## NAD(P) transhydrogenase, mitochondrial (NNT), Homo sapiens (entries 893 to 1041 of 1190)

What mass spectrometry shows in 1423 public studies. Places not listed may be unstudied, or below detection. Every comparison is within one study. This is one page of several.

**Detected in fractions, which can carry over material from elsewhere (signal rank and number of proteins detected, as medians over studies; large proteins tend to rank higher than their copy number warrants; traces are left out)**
- kidney organoids, cellular fraction  #490 of 4100 (1 study)
- frontal cortex, extracellular matrix  #230 of 900 (1 study)
- HEK293 cells, nucleoplasm  #450 of 3400 (1 study)
- HAP1 cells, nucleus  #390 of 2400 (1 study)
- pancreatic stellate cells, cell surface  #330 of 1800 (1 study)
- liver, RIPA-insoluble fraction  #320 of 1600 (1 study)
- lung fibroblasts, extracellular matrix  #240 of 850 (1 study)
- adipocytes, extracellular vesicles  #250 of 920 (1 study)
- foreskin fibroblasts, cytoplasm  #650 of 5900 (1 study)
- KBM-7 cells, chromatin  #480 of 3200 (1 study)
- SH-SY5Y cells, cell surface  #410 of 2300 (1 study)
- retina, lysis buffer extract  #570 of 4400 (1 study)
- engineered vascular tissue, ECM-enriched extract (guanidine)  #770 of 7800 (1 study)
- Kelly cells, plasma membrane  #510 of 3400 (1 study)
- skin, amyloid fibril extract  #380 of 1900 (1 study)
- EBV B lymphoblastoid cells, cell surface  #460 of 2700 (1 study)
- K562 cells, lysosomes  #540 of 3700 (1 study)
- brain, extracellular matrix  #310 of 1200 (1 study)
- engineered vascular tissue, soluble extract  #820 of 8100 (1 study)
- prefrontal cortex, large extracellular vesicles  #300 of 1100 (1 study)
- MCF7 cells, membrane and organelle fraction  #390 of 1800 (1 study)
- virions (Human betaherpesvirus 5 with Homo sapiens)  #440 of 2300 (2 studies, 330 to 560)
- PC-3 cells, extracellular vesicles  #560 of 3600 (1 study)
- KOPN-8 cells, cell surface  #440 of 2100 (1 study)
- P493-6 cells, membranes  #500 of 2700 (1 study)
- myeloma plasma cells, cell surface  #430 of 2000 (1 study)
- fetal cortex cerebroids, cellular CHAPS-soluble fraction  #500 of 2700 (1 study)
- white matter, extracellular vesicles  #590 of 3500 (1 study)
- SEM cells, cell surface  #500 of 2400 (1 study)
- PNT2 cells, membranes  #580 of 3000 (1 study)
- NBL-S cells, plasma membrane  #740 of 4800 (1 study)
- IMR-90 cells, soluble fraction  #910 of 7100 (1 study)
- NLF cells, plasma membrane  #720 of 4300 (1 study)
- NGP cells, plasma membrane  #820 of 5500 (1 study)
- HBEC34-KT cells, culture medium  #810 of 5000 (1 study)
- REH cells, cell surface  #570 of 2300 (1 study)
- MRC-5 cells, membranes  #630 of 2800 (1 study)
- N/TERT keratinocytes, cell surface  #640 of 2800 (1 study)
- K562 cells, mitochondria soluble fraction  #580 of 2200 (1 study)
- substantia nigra, neuromelanin granules  #530 of 1800 (1 study)
- induced pluripotent stem cells, mitochondria-enriched membranes  #730 of 3300 (1 study)
- MDS-L cells, nucleus  #690 of 2400 (1 study)
- U2OS cells, nucleus  #800 of 3100 (1 study)
- NCCIT cells, membranes  #850 of 3400 (1 study)
- T128 cells, cell surface  #790 of 2800 (1 study)
- hippocampus, lysis buffer extract  #1000 of 4300 (1 study)
- BLaER1 cells, chromatin  #1100 of 4800 (1 study)
- IMR-90 cells, insoluble fraction  #1400 of 7300 (1 study)
- foreskin fibroblasts, nucleus  #1200 of 4500 (1 study)
- bronchial epithelial cells, mucus  #1200 of 4000 (1 study)
- NB-EBC1 cells, plasma membrane  #1400 of 5000 (1 study)
- HEK293T cells, microsomes  #1600 of 6400 (1 study)

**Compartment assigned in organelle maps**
- mitochondrion  U2OS cells, NCI-H1568 cells, NCI-H1975 cells, NCI-H2009 cells, NCI-H727 cells, Flp-In 293 cells, MRC-5 cells, fibroblasts, HFFF2 cells, liver, HEK293 cells, SGBS adipocytes, THP-1 cells, iNeurons, iPSC-CMs, CFBE41o- cells, A549 cells

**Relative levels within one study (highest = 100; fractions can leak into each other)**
- biliary tract cancer cell lines 100, skin cancer cell lines 62, lung cancer cell lines 55, central nervous system cancer cell lines 54, down to prostate cancer cell lines 24
- BT-549 cells 100, HCC1187 cells 80, HCC1569 cells 77, HCC1937 cells 69, down to SK-BR-3 cells 27
- MDA-MB-157 cells 100, T47D cells 96, HCC1419 cells 49, CAL-51 cells 48, down to BT-20 cells 25
- HCC2157 cells 100, MDA-MB-231 cells 76, BT-549 cells 57, HCC1599 cells 41, down to MDA-MB-453 cells 25
- cortical neurons 100, neural progenitor cells 19, induced pluripotent stem cells 10
- hepatocytes 100, Kupffer cells 25, hepatic stellate cells 8, liver sinusoidal endothelial cells 3
- foreskin fibroblasts 100, embryoid bodies 43, induced pluripotent stem cells 25
- HT-29 cells 100, induced pluripotent stem cells 46, RKO cells 5
- foreskin fibroblasts 100, embryoid bodies 72, embryonic stem cells 41
- foreskin fibroblasts 100, embryoid bodies 98, embryonic stem cells 40
- SUP-B15 cells cell surface 100, BV-173 cells cell surface 77, RS4;11 cells cell surface 57, BEL-1 cells cell surface 55, down to REH cells cell surface 16
- HCC1937 cells 100, T47D cells 93, MCF7 cells 32, MDA-MB-415 cells 14, down to BT-20 cells 5
- HL-60 cells 100, ML-2 cells 99, OCI-AML3 cells 92, ME-1 cells 91, down to HEL92.1.7 cells 18
- SH-4 cells 100, SK-MEL-1 cells 74, G-361 cells 47, A375 cells 32, down to SK-MEL-3 cells 29
- NALM-6 cells 100, P30-OHKUBO cells 95, TMD5 cells 87, LC4-1 cells 79, down to MOLT-14 cells 10
- TT cells 100, KYSE-270 cells 54, COR-L24 cells 41, SU.86.86 cells 20
- foreskin fibroblasts 100, embryonic stem cells 16
- Caco-2 cells membranes 100, PNT2 cells membranes 38
- NUGC cells 100, HFE cells 41, MKN cells 39
- HUVEC 100, iPSC-derived endothelial cells 80, induced pluripotent stem cells 18
- fractions of trophectoderm stem cells: nanovesicles 100, whole 25, extracellular vesicles 4
- Jurkat cells 100, SK-N-AS cells 67, HEK293T cells 53, CAL-33 cells 33
- RPE1 cells 100, U2OS cells 81, HEK293T cells 59, HCT116 cells 4
- SNU-387 cells 100, SNU-182 cells 79, HuH-1 cells 63, PLC/PRF/5 cells 56, down to HLF cells 4
- SK-MEL-147 cells 100, K562 cells 93, A431 cells 73, Jurkat cells 70, down to BLM cells 32
- HPAC cells 100, AsPC-1 cells 44, SW1990 cells 39, PANC-1 cells 39, down to MIA PaCa-2 cells 2
- Jurkat cells 100, HepG2 cells 69, U2OS cells 69, HEK293 cells 62, down to RKO cells 1
- SNU-387 cells 100, SNU-182 cells 80, HuH-1 cells 64, PLC/PRF/5 cells 56, down to HLF cells 4
- OVSAHO cells 100, CaOV3 cells 63, KURAMOCHI cells 44, NIH:OVCAR-3 cells 19, down to IGROV1 cells 4
- bone marrow reticulocytes 100
- NOMO-1 cells 100, MOLM-16 cells 37, K562 cells 29
- fractions of HEK293T cells: whole 100, microsomes 35, REEP5-positive ER membrane vesicles 25
- fractions of HEK293T cells: whole 100, SEC61b-positive ER membrane vesicles 48, microsomes 36
- fractions of MDA-MB-231 cells: blebbisomes 100, motile vesicles 91, large extracellular vesicles 40, small extracellular vesicles 1

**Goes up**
- adrenocortical tumour vs normal adrenal tissue, in adrenal gland tissue from children: 1.6x (n=32)
- osteogenic induction for 14 days vs growth medium (day 0), mock control cells, in human ASC/TERT1 adipose-derived mesenchymal stem cells carrying an empty vector: 2.7x (n=3)
- adipogenic differentiation (14 days) vs undifferentiated, in human bone marrow-derived mesenchymal stromal cells expanded in culture: 2.8x (n=5)
- TWS119 (7 µmol/L) vs DMSO, in chronically stimulated human primary CD8+ T cells expanded in culture: 1.5x (n=3)
- day 25 vs day 0 of differentiation, in human cerebral organoids derived from stem cells: 1.4x (n=4)
- day 70 vs day 0 of differentiation, in human cerebral organoids derived from stem cells: 1.6x (n=4)
- day 120 vs day 0 of differentiation, in human cerebral organoids derived from stem cells: 1.7x (n=4)
- neurons vs neural progenitor cells, in cortical neurons differentiated from human induced pluripotent stem cells vs neural progenitor cells differentiated from human induced pluripotent stem cells: 4.6x (n=6)
- cortical organoids (IDMA medium) vs undifferentiated iPSCs, in 10-week cortical organoids differentiated from human induced pluripotent stem cells vs human induced pluripotent stem cells (UCLiOO017-A-1 line): 33x (n=3)
- cortical organoids (BrainPhys medium) vs undifferentiated iPSCs, in 10-week cortical organoids differentiated from human induced pluripotent stem cells vs human induced pluripotent stem cells (UCLiOO017-A-1 line): 41x (n=3)
- conversion into adipocyte-like cells vs non-converted fibroblasts, in normal human dermal fibroblasts cultured in vitro: 1.6x (n=6)
- 30 days of differentiation vs undifferentiated stem cells, in human neocortex-derived neuroepithelial stem cell cultures: 2x (n=3)
- 60 days of differentiation vs undifferentiated stem cells, in human neocortex-derived neuroepithelial stem cell cultures: 3.1x (n=3)
- 90 days of differentiation vs undifferentiated stem cells, in human neocortex-derived neuroepithelial stem cell cultures: 3.6x (n=3)
- 120 days of differentiation vs undifferentiated stem cells, in human neocortex-derived neuroepithelial stem cell cultures: 3.2x (n=2)
- rosiglitazone vs solvent control, in adipocytes differentiated in culture from stromal vascular fraction cells of human subcutaneous adipose tissue: 2.5x (n=7)
- embryoid bodies vs iPSCs, in embryoid bodies differentiated from human hi12 iPSCs vs human hi12 induced pluripotent stem cells: 1.6x (n=3)
- embryoid body differentiation vs undifferentiated stem cells, in embryoid bodies differentiated from human H9 embryonic stem cells vs human H9 embryonic stem cells: 1.7x (n=3)
- embryoid body differentiation vs undifferentiated stem cells, in embryoid bodies differentiated from human HS980 embryonic stem cells vs human HS980 embryonic stem cells: 2.5x (n=3)
- YRDC knockdown vs control knockdown, both in high threonine medium, in human GSC456 glioblastoma stem cells: 1.5x (n=4)
- gefitinib-resistant HCC827/GR vs parental HCC827, in human HCC827 lung adenocarcinoma cells: 1.8x (n=3)
- chronic heat stress 39 °C for 4 days vs 37 °C, wild type, in human HEK293T cells: 1.6x (n=3)
- high-dose deoxynivalenol vs DMSO vehicle, in differentiated human HepaRG hepatocyte-like cells: 1.5x (n=4)
- testosterone, follistatin and myokine cocktail combined vs untreated, in human embryonic stem cell-derived skeletal muscle myotubes (GENEA016 line) differentiated in culture: 1.5x (n=3)
- venetoclax-azacitidine resistant subline vs parental, in human HL-60 acute myeloid leukemia cells: 2.1x (n=4)
- RSL3 vs vehicle (DMSO), in human HT-1080 fibrosarcoma cells: 1.3x (n=3)
- MERS-CoV infection (24 h) vs mock, in human Huh7 hepatoma cells: 1.4x (n=3)
- induced hepatocytes vs iPSCs, both control, in induced hepatocytes differentiated from human iPSCs in culture vs human induced pluripotent stem cells: 3.1x (n=5)
- Ngn2-induced neurons (18 days) vs hiPSCs, in human hiPSC-derived Ngn2-induced neurons vs human hiPSCs: 11x (n=2)
- differentiation time point 10 vs time point 1, in human iPSC-derived NGN2-induced glutamatergic neurons: 7x (n=2)
- day 1 vs day 0 of neuronal differentiation, in H9 human embryonic stem cells differentiating into induced neurons by NGN2 induction: 1.4x (n=2)
- day 2 vs day 0 of neuronal differentiation, in H9 human embryonic stem cells differentiating into induced neurons by NGN2 induction: 2.3x (n=2)
- day 4 vs day 0 of neuronal differentiation, in H9 human embryonic stem cells differentiating into induced neurons by NGN2 induction: 3.6x (n=2)
- day 6 vs day 0 of neuronal differentiation, in H9 human embryonic stem cells differentiating into induced neurons by NGN2 induction: 4.7x (n=2); this study has 4 more such comparisons
- 9 days of differentiation vs undifferentiated iPSCs, in human iPSC-derived NGN2-induced glial-free excitatory neurons (igNeurons) differentiated from iPSCs: 13x (n=3)
- day 40 neurons vs undifferentiated iPSCs, in human iPSC-derived NGN2-induced glial-free excitatory neurons (igNeurons) differentiated from iPSCs: 25x (n=3)
- day 7 of neuronal induction vs undifferentiated iPSCs, in human iPSC-derived cells carrying doxycycline-inducible NGN2, cultured feeder-free: 5.6x (n=3)
- day 14 of neuronal induction vs undifferentiated iPSCs, in human iPSC-derived cells carrying doxycycline-inducible NGN2, cultured feeder-free: 6.9x (n=3)
- aneurysm tissue without thrombus vs control aorta, in infrarenal abdominal aorta tissue from human adults: 2.6x (n=5)
- day 60 vs day 5 of maturation, wild type, in human iPSC-derived cardiomyocytes: 27x (n=3)
- day 60 vs day 5 of maturation, cTnC D65A mutant, in human iPSC-derived cardiomyocytes: 22x (n=3)
- iPSC-derived endothelial cells (day 21) vs undifferentiated iPSCs, in human iPSC-derived endothelial cells vs human induced pluripotent stem cells: 4.5x (n=3)
- day 17 of differentiation vs day 0, in human induced pluripotent stem cells differentiated into keratinocytes in culture: 3.6x (n=5)
- day 3 of neuronal differentiation vs undifferentiated iPSCs, in human KOLF2.1J iPSCs differentiated into neurons in culture: 4x (n=5)
- day 7 of neuronal differentiation vs undifferentiated iPSCs, in human KOLF2.1J iPSCs differentiated into neurons in culture: 8x (n=5)
- day 10 of neuronal differentiation vs undifferentiated iPSCs, in human KOLF2.1J iPSCs differentiated into neurons in culture: 8.3x (n=5)
- day 14 of neuronal differentiation vs undifferentiated iPSCs, in human KOLF2.1J iPSCs differentiated into neurons in culture: 9.2x (n=5); this study has 2 more such comparisons
- day 3 vs day 0 of doxycycline-induced NGN3 differentiation, in human NGN3-inducible iPSC-derived neurons (NGN3m line) differentiated in culture: 2.7x (n=3)
- day 5 vs day 0 of doxycycline-induced NGN3 differentiation, in human NGN3-inducible iPSC-derived neurons (NGN3m line) differentiated in culture: 5.6x (n=3)
- day 5 vs day 3 of doxycycline-induced NGN3 differentiation, in human NGN3-inducible iPSC-derived neurons (NGN3m line) differentiated in culture: 2x (n=3)
- day 9 of differentiation vs day 0 iPSCs, in human Ff-I01 iPSCs differentiated into hepatocyte-like cells in 2D culture: 1.5x (n=3)
- day 11 of differentiation vs day 0 iPSCs, in human Ff-I01 iPSCs differentiated into hepatocyte-like cells in 2D culture: 2.2x (n=3)
- day 13 of differentiation vs day 0 iPSCs, in human Ff-I01 iPSCs differentiated into hepatocyte-like cells in 2D culture: 2.9x (n=3)
- day 17 of differentiation vs day 0 iPSCs, in human Ff-I01 iPSCs differentiated into hepatocyte-like cells in 2D culture: 6.7x (n=2)
- day 21 of differentiation vs day 0 iPSCs, in human Ff-I01 iPSCs differentiated into hepatocyte-like cells in 2D culture: 6.2x (n=3)
- apical-out suspension culture vs Matrigel culture, both in differentiation medium for 6 days, in human jejunal enteroids derived from adult stem cells: 1.5x (n=4)
- PMA vs untreated, in SNORD91A-inactivated cells, in human K562 cells with SNORD91A gene inactivated: 1.6x (n=4)
- chromophobe renal cell carcinoma tumour vs adjacent healthy kidney tissue, in adjacent non-tumour kidney tissue from patients with chromophobe renal cell carcinoma: 2.4x (n=10)
- hypoxia (1% O2, 48 h) vs normoxia at day 20, in iPSC-derived kidney organoids at day 20 of differentiation: 1.8x (n=4)
- differentiation day 1 (24 h) vs proliferating myoblasts (day -1), in immortalized human KM155C25 skeletal muscle satellite cells: 1.3x (n=3)
- differentiation day 2 (48 h) vs proliferating myoblasts (day -1), in immortalized human KM155C25 skeletal muscle satellite cells: 1.4x (n=3)
- differentiation day 3 (72 h) vs proliferating myoblasts (day -1), in immortalized human KM155C25 skeletal muscle satellite cells: 1.5x (n=3)